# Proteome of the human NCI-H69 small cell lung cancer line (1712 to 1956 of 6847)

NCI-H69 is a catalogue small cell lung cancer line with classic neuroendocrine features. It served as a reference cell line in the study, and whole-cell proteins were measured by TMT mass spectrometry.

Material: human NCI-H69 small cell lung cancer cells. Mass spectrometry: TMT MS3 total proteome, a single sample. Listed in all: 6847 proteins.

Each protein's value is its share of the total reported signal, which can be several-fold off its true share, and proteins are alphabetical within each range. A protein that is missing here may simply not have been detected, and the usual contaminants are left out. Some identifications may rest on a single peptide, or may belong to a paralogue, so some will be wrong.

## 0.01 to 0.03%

| gene name | protein name |
| --- | --- |
| ABHD10 | Palmitoyl-protein thioesterase ABHD10, mitochondrial |
| ABHD14B | Putative protein-lysine deacylase ABHD14B |
| ACAD9 | Complex I assembly factor ACAD9, mitochondrial |
| ACTR1B | Beta-centractin |
| AKAP13 | A-kinase anchor protein 13 |
| ANKMY2 | Ankyrin repeat and MYND domain-containing protein 2 |
| ANXA11 | Annexin A11 |
| APEH | Acylamino-acid-releasing enzyme |
| APIP | Methylthioribulose-1-phosphate dehydratase |
| ARL2 | ADP-ribosylation factor-like protein 2 |
| ARPP19 | cAMP-regulated phosphoprotein 19 |
| ASL | Argininosuccinate lyase |
| ATP6V0D1 | V-type proton ATPase subunit d 1 |
| ATP6V1D | V-type proton ATPase subunit D |
| AVL9 | Late secretory pathway protein AVL9 homolog |
| BPHL | Serine hydrolase BPHL |
| BTAF1 | TATA-binding protein-associated factor 172 |
| BUB1B | Mitotic checkpoint serine/threonine-protein kinase BUB1 beta |
| CAMK2B | Calcium/calmodulin-dependent protein kinase type II subunit beta |
| CAMSAP3 | Calmodulin-regulated spectrin-associated protein 3 |
| CAPZB | F-actin-capping protein subunit beta |
| CARHSP1 | Calcium-regulated heat-stable protein 1 |
| CBX1 | Chromobox protein homolog 1 |
| CCNA2 | Cyclin-A2 |
| CD44 | CD44 antigen |
| CDC27 | Cell division cycle protein 27 homolog |
| CDK9 | Cyclin-dependent kinase 9 |
| CDKN2AIP | CDKN2A-interacting protein |
| CERT1 | Ceramide transfer protein |
| CFDP1 | Craniofacial development protein 1 |
| CHAMP1 | Chromosome alignment-maintaining phosphoprotein 1 |
| CHMP4A | Charged multivesicular body protein 4a |
| CISD3 | CDGSH iron-sulfur domain-containing protein 3, mitochondrial |
| CLASP1 | CLIP-associating protein 1 |
| CLASRP | CLK4-associating serine/arginine rich protein |
| CLIP1 | CAP-Gly domain-containing linker protein 1 |
| CMTR1 | Cap-specific mRNA (nucleoside-2'-O-)-methyltransferase 1 |
| CNOT3 | CCR4-NOT transcription complex subunit 3 |
| CNTN1 | Contactin-1 |
| COQ3 | Ubiquinone biosynthesis O-methyltransferase, mitochondrial |
| CPSF6 | Cleavage and polyadenylation specificity factor subunit 6 |
| CRKL | Crk-like protein |
| CRLF3 | Cytokine receptor-like factor 3 |
| CSNK1A1 | Casein kinase I isoform alpha |
| CTIF | CBP80/20-dependent translation initiation factor |
| CTNNB1 | Catenin beta-1 |
| CTR9 | RNA polymerase-associated protein CTR9 homolog |
| CUL5 | Cullin-5 |
| CUX1 | Homeobox protein cut-like 1 |
| CYFIP2 | Cytoplasmic FMR1-interacting protein 2 |
| DCAF1 | DDB1- and CUL4-associated factor 1 |
| DDX19B | ATP-dependent RNA helicase DDX19B |
| DDX50 | ATP-dependent RNA helicase DDX50 |
| DDX56 | Probable ATP-dependent RNA helicase DDX56 |
| DHFR | Dihydrofolate reductase |
| DLG1 | Disks large homolog 1 |
| DMAC2L | ATP synthase subunit s, mitochondrial |
| DNAJC17 | DnaJ homolog subfamily C member 17 |
| DNTTIP1 | Deoxynucleotidyltransferase terminal-interacting protein 1 |
| DPYD | Dihydropyrimidine dehydrogenase [NADP(+)] |
| DUSP12 | Dual specificity protein phosphatase 12 |
| DUT | Deoxyuridine 5'-triphosphate nucleotidohydrolase, mitochondrial |
| DYNLL1 | Dynein light chain 1, cytoplasmic |
| EBNA1BP2 | Probable rRNA-processing protein EBP2 |
| EIF2AK2 | Interferon-induced, double-stranded RNA-activated protein kinase |
| EIF2B2 | Translation initiation factor eIF2B subunit beta |
| EIF3F | Eukaryotic translation initiation factor 3 subunit F |
| EIF4A2 | Eukaryotic initiation factor 4A-II |
| ERMP1 | Endoplasmic reticulum metallopeptidase 1 |
| FADS2 | Acyl-CoA 6-desaturase |
| FAF1 | FAS-associated factor 1 |
| FLAD1 | FAD synthase |
| FN3KRP | Ketosamine-3-kinase |
| FNTA | Protein farnesyltransferase/geranylgeranyltransferase type-1 subunit alpha |
| FOXRED1 | FAD-dependent oxidoreductase domain-containing protein 1 |
| FRG1 | Protein FRG1 |
| FRYL | Protein furry homolog-like |
| GABPA | GA-binding protein alpha chain |
| GABPB1 | GA-binding protein subunit beta-1 |
| GALK2 | N-acetylgalactosamine kinase |
| GCDH | Glutaryl-CoA dehydrogenase, mitochondrial |
| GDAP1 | Ganglioside-induced differentiation-associated protein 1 |
| GET3 | ATPase GET3 |
| GIGYF2 | GRB10-interacting GYF protein 2 |
| GLYR1 | Cytokine-like nuclear factor N-PAC |
| GOLGA2 | Golgin subfamily A member 2 |
| GPATCH8 | G patch domain-containing protein 8 |
| GRHPR | Glyoxylate reductase/hydroxypyruvate reductase |
| GTF2E2 | Transcription initiation factor IIE subunit beta |
| HBS1L | HBS1-like protein |
| HGF | Hepatocyte growth factor |
| HGS | Hepatocyte growth factor-regulated tyrosine kinase substrate |
| HIBCH | 3-hydroxyisobutyryl-CoA hydrolase, mitochondrial |
| HIKESHI | Protein Hikeshi |
| HIP1R | Huntingtin-interacting protein 1-related protein |
| HMG20B | SWI/SNF-related matrix-associated actin-dependent regulator of chromatin subfamily E member 1-related |
| HMGCL | Hydroxymethylglutaryl-CoA lyase, mitochondrial |
| HP1BP3 | Heterochromatin protein 1-binding protein 3 |
| IDE | Insulin-degrading enzyme |
| IMPDH1 | Inosine-5'-monophosphate dehydrogenase 1 |
| INSM1 | Insulinoma-associated protein 1 |
| ISOC1 | Isochorismatase domain-containing protein 1 |
| KDM3A | Lysine-specific demethylase 3A |
| KIF4A | Chromosome-associated kinesin KIF4A |
| KNOP1 | Lysine-rich nucleolar protein 1 |
| LASP1 | LIM and SH3 domain protein 1 |
| LENG8 | Leukocyte receptor cluster member 8 |
| LMAN1 | Protein ERGIC-53 |
| LSM14B | Protein LSM14 homolog B |
| LYPLAL1 | Lysophospholipase-like protein 1 |
| MAD2L1 | Mitotic spindle assembly checkpoint protein MAD2A |
| MBD3 | Methyl-CpG-binding domain protein 3 |
| METTL13 | eEF1A lysine and N-terminal methyltransferase |
| MOB4 | MOB-like protein phocein |
| MORF4L2 | Mortality factor 4-like protein 2 |
| MRPL16 | Large ribosomal subunit protein uL16m |
| MRPL30 | Large ribosomal subunit protein uL30m |
| MRPL44 | Large ribosomal subunit protein mL44 |
| MRPL9 | Large ribosomal subunit protein bL9m |
| MRPS2 | Small ribosomal subunit protein uS2m |
| MRPS28 | Small ribosomal subunit protein bS1m |
| MRPS30 | Large ribosomal subunit protein mL65 |
| MRPS35 | Small ribosomal subunit protein mS35 |
| MTHFD1L | Monofunctional C1-tetrahydrofolate synthase, mitochondrial |
| MTURN | Maturin |
| NAA10 | N-alpha-acetyltransferase 10 |
| NAA40 | N-alpha-acetyltransferase 40 |
| NAXE | NAD(P)H-hydrate epimerase |
| NDUFV3 | NADH dehydrogenase [ubiquinone] flavoprotein 3, mitochondrial |
| NEK9 | Serine/threonine-protein kinase Nek9 |
| NIP7 | 60S ribosome subunit biogenesis protein NIP7 homolog |
| NIPBL | Nipped-B-like protein |
| NIPSNAP2 | Protein NipSnap homolog 2 |
| NOC3L | Nucleolar complex protein 3 homolog |
| NOL4 | Nucleolar protein 4 |
| NSA2 | Ribosome biogenesis protein NSA2 homolog |
| NSL1 | Kinetochore-associated protein NSL1 homolog |
| NUDCD1 | NudC domain-containing protein 1 |
| NUDCD3 | NudC domain-containing protein 3 |
| NUDT9 | ADP-ribose pyrophosphatase, mitochondrial |
| NUFIP2 | FMR1-interacting protein NUFIP2 |
| OLA1 | Obg-like ATPase 1 |
| ORC5 | Origin recognition complex subunit 5 |
| PALLD | Palladin |
| PARN | Poly(A)-specific ribonuclease PARN |
| PDE4D | 3',5'-cyclic-AMP phosphodiesterase 4D |
| PDHA1 | Pyruvate dehydrogenase E1 component subunit alpha, somatic form, mitochondrial |
| PFDN1 | Prefoldin subunit 1 |
| PGLS | 6-phosphogluconolactonase |
| PIGS | GPI-anchor transamidase component PIGS |
| PIP4K2B | Phosphatidylinositol 5-phosphate 4-kinase type-2 beta |
| PLXNB2 | Plexin-B2 |
| POLDIP3 | Polymerase delta-interacting protein 3 |
| PPIH | Peptidyl-prolyl cis-trans isomerase H |
| PPP1R2 | Protein phosphatase inhibitor 2 |
| PPP4R2 | Serine/threonine-protein phosphatase 4 regulatory subunit 2 |
| PQBP1 | Polyglutamine-binding protein 1 |
| PRIM1 | DNA primase small subunit |
| PRKCB | Protein kinase C beta type |
| PSMB1 | Proteasome subunit beta type-1 |
| PSMC5 | 26S proteasome regulatory subunit 8 |
| PSMD7 | 26S proteasome non-ATPase regulatory subunit 7 |
| PSME4 | Proteasome activator complex subunit 4 |
| PSMG2 | Proteasome assembly chaperone 2 |
| PSPH | Phosphoserine phosphatase |
| PTCD3 | Small ribosomal subunit protein mS39 |
| PTRH2 | Peptidyl-tRNA hydrolase 2, mitochondrial |
| PTRHD1 | Putative peptidyl-tRNA hydrolase PTRHD1 |
| RAB30 | Ras-related protein Rab-30 |
| RAD23A | UV excision repair protein RAD23 homolog A |
| RANBP6 | Ran-binding protein 6 |
| RAP1B | Ras-related protein Rap-1b |
| RAVER1 | Ribonucleoprotein PTB-binding 1 |
| RCC1 | Regulator of chromosome condensation |
| RCOR1 | REST corepressor 1 |
| RCOR2 | REST corepressor 2 |
| REPIN1 | DNA-binding protein REPIN1 |
| RFC1 | Replication factor C subunit 1 |
| RFC3 | Replication factor C subunit 3 |
| RHOG | Rho-related GTP-binding protein RhoG |
| RNF213 | E3 ubiquitin-protein ligase RNF213 |
| RPL27 | Large ribosomal subunit protein eL27 |
| RPRD1A | Regulation of nuclear pre-mRNA domain-containing protein 1A |
| RPUSD2 | Pseudouridylate synthase RPUSD2 |
| RRP1 | Ribosomal RNA processing protein 1 homolog A |
| RRP1B | Ribosomal RNA processing protein 1 homolog B |
| RTN1 | Reticulon-1 |
| SARDH | Sarcosine dehydrogenase, mitochondrial |
| SCAF8 | SR-related and CTD-associated factor 8 |
| SDHC | Succinate dehydrogenase cytochrome b560 subunit, mitochondrial |
| SEC11C | Signal peptidase complex catalytic subunit SEC11C |
| SEC13 | Protein SEC13 homolog |
| SEC22B | Vesicle-trafficking protein SEC22b |
| SEL1L | Protein sel-1 homolog 1 |
| SF3B6 | Splicing factor 3B subunit 6 |
| SLC27A3 | Long-chain fatty acid transport protein 3 |
| SLC7A5 | Large neutral amino acids transporter small subunit 1 |
| SMAD9 | Mothers against decapentaplegic homolog 9 |
| SMARCD2 | SWI/SNF-related matrix-associated actin-dependent regulator of chromatin subfamily D member 2 |
| SMU1 | WD40 repeat-containing protein SMU1 |
| SNX5 | Sorting nexin-5 |
| SON | Protein SON |
| SPATS2 | Spermatogenesis-associated serine-rich protein 2 |
| SPECC1L | Cytospin-A |
| SRI | Sorcin |
| SRM | Spermidine synthase |
| SSTR2 | Somatostatin receptor type 2 |
| STUB1 | E3 ubiquitin-protein ligase CHIP |
| SUDS3 | Sin3 histone deacetylase corepressor complex component SDS3 |
| SUMO3 | Small ubiquitin-related modifier 3 |
| SYTL4 | Synaptotagmin-like protein 4 |
| TAOK1 | Serine/threonine-protein kinase TAO1 |
| TBC1D23 | TBC1 domain family member 23 |
| TBC1D24 | TBC1 domain family member 24 |
| TCF12 | Transcription factor 12 |
| TFB1M | Dimethyladenosine transferase 1, mitochondrial |
| TLE4 | Transducin-like enhancer protein 4 |
| TMED5 | Transmembrane emp24 domain-containing protein 5 |
| TOP3B | DNA topoisomerase 3-beta-1 |
| TPD52 | Tumor protein D52 |
| TRIP13 | Pachytene checkpoint protein 2 homolog |
| TSTD1 | Thiosulfate:glutathione sulfurtransferase |
| TUBG1 | Tubulin gamma-1 chain |
| U2AF1 | Splicing factor U2AF 35 kDa subunit |
| UBE2D3 | Ubiquitin-conjugating enzyme E2 D3 |
| UBE2T | Ubiquitin-conjugating enzyme E2 T |
| UBE2Z | Ubiquitin-conjugating enzyme E2 Z |
| UBLCP1 | Ubiquitin-like domain-containing CTD phosphatase 1 |
| UFL1 | E3 UFM1-protein ligase 1 |
| UNK | RING finger protein unkempt homolog |
| USP3 | Ubiquitin carboxyl-terminal hydrolase 3 |
| USP47 | Ubiquitin carboxyl-terminal hydrolase 47 |
| UTP14A | U3 small nucleolar RNA-associated protein 14 homolog A |
| UTP25 | U3 small nucleolar RNA-associated protein 25 homolog |
| VAPB | Vesicle-associated membrane protein-associated protein B/C |
| VPS51 | Vacuolar protein sorting-associated protein 51 homolog |
| VWA8 | von Willebrand factor A domain-containing protein 8 |
| WASHC2A | WASH complex subunit 2A |
| WDR18 | WD repeat-containing protein 18 |
| YTHDC1 | YTH domain-containing protein 1 |
| YWHAB | 14-3-3 protein beta/alpha |
| ZC3H4 | Zinc finger CCCH domain-containing protein 4 |
| ZCCHC8 | Zinc finger CCHC domain-containing protein 8 |
| ZNF280C | Zinc finger protein 280C |
| ZNF622 | Cytoplasmic 60S subunit biogenesis factor ZNF622 |